# LOC107905338, Adenylosuccinate synthetase, chloroplastic, Gossypium hirsutum [A0A1U8JFH1]

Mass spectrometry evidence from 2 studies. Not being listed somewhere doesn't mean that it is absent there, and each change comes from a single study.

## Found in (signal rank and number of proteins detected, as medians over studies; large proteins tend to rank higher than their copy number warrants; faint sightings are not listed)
- pollen, uninucleate microspore stage — rank 100 of 4400 (1 study)
- pollen, tetrad stage — rank 110 of 4400 (1 study)
- anther — rank 120 of 3100 (1 study)
- pollen, binucleate microspore stage — rank 200 of 4500 (1 study)
- mature pollen — rank 200 of 4400 (1 study)
- leaf — rank 280 of 3000 (1 study)
- pollen — rank 370 of 810 (1 study)